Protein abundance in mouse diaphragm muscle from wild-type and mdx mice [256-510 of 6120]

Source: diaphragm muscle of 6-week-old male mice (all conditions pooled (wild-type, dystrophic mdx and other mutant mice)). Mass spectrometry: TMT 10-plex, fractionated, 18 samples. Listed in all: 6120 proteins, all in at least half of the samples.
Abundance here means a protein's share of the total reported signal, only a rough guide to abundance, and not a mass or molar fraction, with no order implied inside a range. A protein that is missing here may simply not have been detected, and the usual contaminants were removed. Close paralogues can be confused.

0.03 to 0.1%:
  Aars1 – Alanine--tRNA ligase, cytoplasmic
  Acacb – Acetyl-CoA carboxylase 2
  Acad9 – Complex I assembly factor ACAD9, mitochondrial
  Acads – Short-chain specific acyl-CoA dehydrogenase, mitochondrial
  Acly – ATP-citrate synthase
  Actr3 – Actin-related protein 3
  Adsl – Adenylosuccinate lyase
  Ahcy – Adenosylhomocysteinase
  Aifm1 – Apoptosis-inducing factor 1, mitochondrial
  Ak2 – Adenylate kinase 2, mitochondrial
  Akap12 – A-kinase anchor protein 12
  Akr1b1 – Aldo-keto reductase family 1 member B1
  Aldh4a1 – Delta-1-pyrroline-5-carboxylate dehydrogenase, mitochondrial
  Ampd1 – AMP deaminase 1
  Ank1 – Ankyrin-1
  Anxa1 – Annexin A1
  Anxa11 – Annexin A11
  Anxa5 – Annexin A5
  Ap2b1 – AP-2 complex subunit beta
  Apoa4 – Apolipoprotein A-IV
  Arhgdia – Rho GDP-dissociation inhibitor 1
  Atp1a1 – Sodium/potassium-transporting ATPase subunit alpha-1
  Atp1b1 – Sodium/potassium-transporting ATPase subunit beta-1
  Atp5f1d – ATP synthase F(1) complex subunit delta, mitochondrial
  Atp5mk – ATP synthase F(0) complex subunit k, mitochondrial
  Atp5pf – ATP synthase peripheral stalk subunit F6, mitochondrial
  Atp5po – ATP synthase peripheral stalk subunit OSCP, mitochondrial
  Bcap31 – B-cell receptor-associated protein 31
  Bzw2 – eIF5-mimic protein 1
  C4b – Complement C4-B
  Cand1 – Cullin-associated NEDD8-dissociated protein 1
  Cand2 – Cullin-associated NEDD8-dissociated protein 2
  Cap1 – Adenylyl cyclase-associated protein 1
  Cap2 – Adenylyl cyclase-associated protein 2
  Capn1 – Calpain-1 catalytic subunit
  Capn3 – Calpain-3
  Capzb – F-actin-capping protein subunit beta
  Cast – Calpastatin
  Cat – Catalase
  Cavin2 – Caveolae-associated protein 2
  Cct3 – T-complex protein 1 subunit gamma
  Cct4 – T-complex protein 1 subunit delta
  Cct5 – T-complex protein 1 subunit epsilon
  Cct7 – T-complex protein 1 subunit eta
  Ces1c – Carboxylesterase 1C
  Cfl2 – Cofilin-2
  Chchd3 – MICOS complex subunit Mic19
  Ckap4 – Cytoskeleton-associated protein 4
  Ckap5 – Cytoskeleton-associated protein 5
  Cluh – Clustered mitochondria protein homolog
  Col14a1 – Collagen alpha-1(XIV) chain
  Col6a1 – Collagen alpha-1(VI) chain
  Col6a2 – Collagen alpha-2(VI) chain
  Col6a6 – Collagen alpha-6(VI) chain
  Copa – Coatomer subunit alpha
  Copb1 – Coatomer subunit beta
  Copb2 – Coatomer subunit beta'
  Cox5a – Cytochrome c oxidase subunit 5A, mitochondrial
  Cox5b – Cytochrome c oxidase subunit 5B, mitochondrial
  Cox6b1 – Cytochrome c oxidase subunit 6B1
  Cp – Ceruloplasmin
  Cryab – Alpha-crystallin B chain
  Csde1 – Cold shock domain-containing protein E1
  Ctsd – Cathepsin D
  Cyc1 – Cytochrome c1, heme protein, mitochondrial
  Cycs – Cytochrome c, somatic
  Dars1 – Aspartate--tRNA ligase, cytoplasmic
  Dctn1 – Dynactin subunit 1
  Ddb1 – DNA damage-binding protein 1
  Ddx1 – ATP-dependent RNA helicase DDX1
  Ddx3x/D1Pas1 – ATP-dependent RNA helicase DDX3X
  Diaph1 – Protein diaphanous homolog 1
  Dlst – Dihydrolipoyllysine-residue succinyltransferase component of 2-oxoglutarate dehydrogenase complex, mitochondrial
  Dnm1l – Dynamin-1-like protein
  Dpp3 – Dipeptidyl peptidase 3
  Dpysl2 – Dihydropyrimidinase-related protein 2
  Dysf – Dysferlin
  Echs1 – Enoyl-CoA hydratase, mitochondrial
  Eef1g – Elongation factor 1-gamma
  Ehd1 – EH domain-containing protein 1
  Ehd4 – EH domain-containing protein 4
  Eif3c – Eukaryotic translation initiation factor 3 subunit C
  Eif5a – Eukaryotic translation initiation factor 5A-1
  Epb41l2 – Band 4.1-like protein 2
  Fermt2 – Fermitin family homolog 2
  Fgg – Fibrinogen gamma chain
  Filip1 – Filamin-A-interacting protein 1
  Fkbp3 – Peptidyl-prolyl cis-trans isomerase FKBP3
  Fkbp4 – Peptidyl-prolyl cis-trans isomerase FKBP4
  Fn1 – Fibronectin
  Fxr1 – RNA-binding protein FXR1
  Gatd3 – Glutamine amidotransferase-like class 1 domain-containing protein 3, mitochondrial
  Gc – Vitamin D-binding protein
  Gfm1 – Elongation factor G, mitochondrial
  Glud1 – Glutamate dehydrogenase 1, mitochondrial
  Golga3 – Golgin subfamily A member 3
  Golga4 – Golgin subfamily A member 4
  Gpd2 – Glycerol-3-phosphate dehydrogenase, mitochondrial
  Gsn – Gelsolin
  Gstm1 – Glutathione S-transferase Mu 1
  Gstm2 – Glutathione S-transferase Mu 2
  Gys1 – Glycogen [starch] synthase, muscle
  Hibch – 3-hydroxyisobutyryl-CoA hydrolase, mitochondrial
  Hist2h2aa1/H2ac20 – Histone H2A type 2-A
  Hk1 – Hexokinase-1
  Hnrnpa2b1 – Heterogeneous nuclear ribonucleoproteins A2/B1
  Hnrnpa3 – Heterogeneous nuclear ribonucleoprotein A3
  Hnrnpk – Heterogeneous nuclear ribonucleoprotein K
  Hnrnpm – Heterogeneous nuclear ribonucleoprotein M
  Hnrnpu – Heterogeneous nuclear ribonucleoprotein U
  Hp – Haptoglobin
  Hpx – Hemopexin
  Hsp90aa1 – Heat shock protein HSP 90-alpha
  Hspe1 – 10 kDa heat shock protein, mitochondrial
  Hsph1 – Heat shock protein 105 kDa
  Iars1 – Isoleucine--tRNA ligase, cytoplasmic
  Iars2 – Isoleucine--tRNA ligase, mitochondrial
  Ide – Insulin-degrading enzyme
  Idh1 – Isocitrate dehydrogenase [NADP] cytoplasmic
  Igf2r – Cation-independent mannose-6-phosphate receptor
  Ipo5 – Importin-5
  Itgb1 – Integrin beta-1
  Ivd – Isovaleryl-CoA dehydrogenase, mitochondrial
  Kars1 – Lysine--tRNA ligase
  Klhl40 – Kelch-like protein 40
  Kng1 – Kininogen-1
  Kpnb1 – Importin subunit beta-1
  Lama4 – Laminin subunit alpha-4
  Lamb2 – Laminin subunit beta-2
  Lap3 – Cytosol aminopeptidase
  Limch1 – LIM and calponin homology domains-containing protein 1
  Lmcd1 – LIM and cysteine-rich domains protein 1
  Lmnb2 – Lamin-B2
  Lta4h – Leukotriene A-4 hydrolase
  Lum – Lumican
  Map1b – Microtubule-associated protein 1B
  Matr3 – Matrin-3
  Mccc1 – Methylcrotonoyl-CoA carboxylase subunit alpha, mitochondrial
  Mia3 – Transport and Golgi organization protein 1 homolog
  Mmut – Methylmalonyl-CoA mutase, mitochondrial
  Mtco2 – Cytochrome c oxidase subunit 2
  Mthfd1 – C-1-tetrahydrofolate synthase, cytoplasmic
  Myh7b – Myosin-7B
  Myl4 – Myosin light chain 4
  Myl6b – Myosin light chain 6B
  Myo1c – Unconventional myosin-Ic
  Myof – Myoferlin
  Myoz2 – Myozenin-2
  Ndrg2 – Protein NDRG2
  Ndufa13 – NADH dehydrogenase [ubiquinone] 1 alpha subcomplex subunit 13
  Ndufa4 – Cytochrome c oxidase subunit NDUFA4
  Ndufa9 – NADH dehydrogenase [ubiquinone] 1 alpha subcomplex subunit 9, mitochondrial
  Ndufb10 – NADH dehydrogenase [ubiquinone] 1 beta subcomplex subunit 10
  Ndufb7 – NADH dehydrogenase [ubiquinone] 1 beta subcomplex subunit 7
  Ndufs3 – NADH dehydrogenase [ubiquinone] iron-sulfur protein 3, mitochondrial
  Ndufs8 – NADH dehydrogenase [ubiquinone] iron-sulfur protein 8, mitochondrial
  Ndufv2 – NADH dehydrogenase [ubiquinone] flavoprotein 2, mitochondrial
  Nefm – Neurofilament medium polypeptide
  Nexn – Nexilin
  Nid1 – Nidogen-1
  Nipsnap2 – Protein NipSnap homolog 2
  Nme1 – Nucleoside diphosphate kinase A
  Nme2 – Nucleoside diphosphate kinase B
  Nt5c3a – Cytosolic 5'-nucleotidase 3A
  Numa1 – Nuclear mitotic apparatus protein 1
  Ola1 – Obg-like ATPase 1
  Park7 – Parkinson disease protein 7 homolog
  Pbxip1 – Pre-B-cell leukemia transcription factor-interacting protein 1
  Pc – Pyruvate carboxylase, mitochondrial
  Pccb – Propionyl-CoA carboxylase beta chain, mitochondrial
  Pdcd6ip – Programmed cell death 6-interacting protein
  Pdhx – Pyruvate dehydrogenase protein X component, mitochondrial
  Pdlim1 – PDZ and LIM domain protein 1
  Pdlim3 – PDZ and LIM domain protein 3
  Phb1 – Prohibitin 1
  Pitpna – Phosphatidylinositol transfer protein alpha isoform
  Pitrm1 – Presequence protease, mitochondrial
  Plg – Plasminogen
  Plin4 – Perilipin-4
  Postn – Periostin
  Ppa1 – Inorganic pyrophosphatase
  Ppia – Peptidyl-prolyl cis-trans isomerase A
  Ppl – Periplakin
  Ppp1r12b – Protein phosphatase 1 regulatory subunit 12B
  Ppp2r1a – Serine/threonine-protein phosphatase 2A 65 kDa regulatory subunit A alpha isoform
  Prdx2 – Peroxiredoxin-2
  Prdx5 – Peroxiredoxin-5, mitochondrial
  Prep – Prolyl endopeptidase
  Psap – Prosaposin
  Psmc1 – 26S proteasome regulatory subunit 4
  Psmc2 – 26S proteasome regulatory subunit 7
  Psmc3 – 26S proteasome regulatory subunit 6A
  Psmc5 – 26S proteasome regulatory subunit 8
  Psmd1 – 26S proteasome non-ATPase regulatory subunit 1
  Psmd11 – 26S proteasome non-ATPase regulatory subunit 11
  Psmd2 – 26S proteasome non-ATPase regulatory subunit 2
  Psmd3 – 26S proteasome non-ATPase regulatory subunit 3
  Rack1 – Small ribosomal subunit protein RACK1
  Ranbp2 – E3 SUMO-protein ligase RanBP2
  Rars1 – Arginine--tRNA ligase, cytoplasmic
  Rdx – Radixin
  Rock2 – Rho-associated protein kinase 2
  Rpl5 – Large ribosomal subunit protein uL18
  Rpn1 – Dolichyl-diphosphooligosaccharide--protein glycosyltransferase subunit 1
  Rps3a – Small ribosomal subunit protein eS1
  Rps4x – Small ribosomal subunit protein eS4
  Samm50 – Sorting and assembly machinery component 50 homolog
  Serbp1 – SERPINE1 mRNA-binding protein 1
  Serpinb1a – Leukocyte elastase inhibitor A
  Serpinb6 – Serpin B6
  Serpinc1 – Antithrombin-III
  Serpinh1 – Serpin H1
  Slc25a20 – Mitochondrial carnitine/acylcarnitine carrier protein
  Slmap – Sarcolemmal membrane-associated protein
  Smc1a – Structural maintenance of chromosomes protein 1A
  Smc3 – Structural maintenance of chromosomes protein 3
  Snd1 – Staphylococcal nuclease domain-containing protein 1
  Snrnp200 – U5 small nuclear ribonucleoprotein 200 kDa helicase
  Sod1 – Superoxide dismutase [Cu-Zn]
  Sod2 – Superoxide dismutase [Mn], mitochondrial
  Sorbs1 – Sorbin and SH3 domain-containing protein 1
  Spag9 – C-Jun-amino-terminal kinase-interacting protein 4
  St13 – Hsc70-interacting protein
  Stim1 – Stromal interaction molecule 1
  Syne1 – Nesprin-1
  Synpo2l – Synaptopodin 2-like protein
  Taldo1 – Transaldolase
  Tcp1 – T-complex protein 1 subunit alpha
  Tfrc – Transferrin receptor protein 1
  Tgm2 – Protein-glutamine gamma-glutamyltransferase 2
  Thbs4 – Thrombospondin-4
  Thrap3 – Thyroid hormone receptor-associated protein 3
  Timm44 – Mitochondrial import inner membrane translocase subunit TIM44
  Tkt – Transketolase
  Tnc – Tenascin
  Tomm70 – Mitochondrial import receptor subunit TOM70
  Tpp2 – Tripeptidyl-peptidase 2
  Tpt1 – Translationally-controlled tumor protein
  Trap1 – Heat shock protein 75 kDa, mitochondrial
  Trdn – Triadin
  Txlnb – Beta-taxilin
  Ubr4 – E3 ubiquitin-protein ligase UBR4
  Uggt1 – UDP-glucose:glycoprotein glucosyltransferase 1
  Uqcrb – Cytochrome b-c1 complex subunit 7
  Uqcrh – Cytochrome b-c1 complex subunit 6, mitochondrial
  Uso1 – General vesicular transport factor p115
  Usp47 – Ubiquitin carboxyl-terminal hydrolase 47
  Usp5 – Ubiquitin carboxyl-terminal hydrolase 5
  Usp9x – Ubiquitin carboxyl-terminal hydrolase 9X
  Vars1 – Valine--tRNA ligase
  Vdac2 – Non-selective voltage-gated ion channel VDAC2
  Vdac3 – Non-selective voltage-gated ion channel VDAC3
  Vps13c – Intermembrane lipid transfer protein VPS13C
  Yars1 – Tyrosine--tRNA ligase, cytoplasmic
  Ybx1 – Y-box-binding protein 1